LOC694628 – Annexin in Macaca mulatta

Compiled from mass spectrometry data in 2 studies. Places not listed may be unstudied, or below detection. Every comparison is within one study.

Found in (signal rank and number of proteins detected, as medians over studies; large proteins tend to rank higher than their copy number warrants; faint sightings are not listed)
  lung — no. 250 of 6200 (1 study)
  skin of back — no. 300 of 5300 (1 study)
  facial skin — no. 680 of 3400 (1 study)
  thymus — no. 2000 of 6800 (1 study)
  liver — no. 3400 of 4900 (1 study)

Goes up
  gestation day 110 vs day 85 — albumin-depleted amniotic fluid from pregnant rhesus macaques — 1.9x (n=7)
  gestation day 135 vs day 85 — albumin-depleted amniotic fluid from pregnant rhesus macaques — 1.4x (n=7)